# Akkermansia muciniphila Ribonuclease G (Amuc_0541)

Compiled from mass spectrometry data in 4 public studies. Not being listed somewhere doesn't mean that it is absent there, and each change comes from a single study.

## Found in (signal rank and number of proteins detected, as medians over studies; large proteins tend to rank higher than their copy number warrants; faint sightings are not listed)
cultured cells [#250 of 1100 (2 studies, 140 to 360)]
feces (Mus musculus with Bacteroides caecimuris with Akkermansia muciniphila) [#2400 of 3900 (1 study)]

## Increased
feces of gnotobiotic mice colonized with Bacteroides caecimuris; added Akkermansia muciniphila vs Bacteroides caecimuris alone, in control mice: quantified only in wild type, +Akkermansia (n=6)
feces of gnotobiotic mice colonized with Bacteroides caecimuris; added Akkermansia muciniphila vs Bacteroides caecimuris alone, in Hsp60-deleted mice: quantified only in Hsp60 deletion, +Akkermansia (n=6)

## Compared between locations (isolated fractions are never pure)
secreted fractions of Akkermansia muciniphila culture medium; extracellular vesicles vs EV-free supernatant: 23x higher (n=3)